## Homo sapiens PPP1R3B – Protein phosphatase 1 regulatory subunit 3B

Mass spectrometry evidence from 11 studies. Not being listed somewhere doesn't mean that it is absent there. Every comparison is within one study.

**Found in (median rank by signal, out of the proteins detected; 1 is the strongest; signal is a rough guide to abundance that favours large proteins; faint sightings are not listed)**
- liver — #3000 of 7500 (2 studies, 2300 to 3800)
- trophectoderm-like cells — #3300 of 8600 (1 study)
- liver metastasis — #3600 of 7000 (1 study)

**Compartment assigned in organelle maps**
- nucleus — NCI-H1975 cells
- cytosol — NCI-H727 cells

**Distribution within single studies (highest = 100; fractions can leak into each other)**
- HCC1187 cells 100, SK-BR-3 cells 59, LCC2 cells 57, HCC1569 cells 52, down to BT-549 cells 38
- CAL-51 cells 100, HCC38 cells 61, HCC1419 cells 60, T47D cells 58, down to BT-20 cells 25
- MN-60 cells 100, Kasumi-10 cells 94, MOLT-17 cells 88, MOLT-3 cells 79, down to TANOUE cells 32

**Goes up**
- gefitinib-resistant HCC827/GR vs parental HCC827 [human HCC827 lung adenocarcinoma cells]: quantified only in GR resistant (n=3)
- day 17 of differentiation vs day 0 [human induced pluripotent stem cells differentiated into keratinocytes in culture]: 1.8x (n=5)

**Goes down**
- rosiglitazone vs DMSO (8 days) [in vitro differentiated human SGBS adipocytes]: 2x (n=3)
- 10 µM TBBPS vs DMSO (8 days) [in vitro differentiated human SGBS adipocytes]: 1.7x (n=4)
- 10 µM TCBPS vs DMSO (8 days) [in vitro differentiated human SGBS adipocytes]: 1.5x (n=4)

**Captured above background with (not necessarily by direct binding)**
- PP1alpha pull-down vs GFP alone [Strep-Tactin pull-downs from human HEK293 Flp-In T-REx cells stably expressing Strep-HA tagged bait proteins]: quantified only in PP1alpha bait (n=3)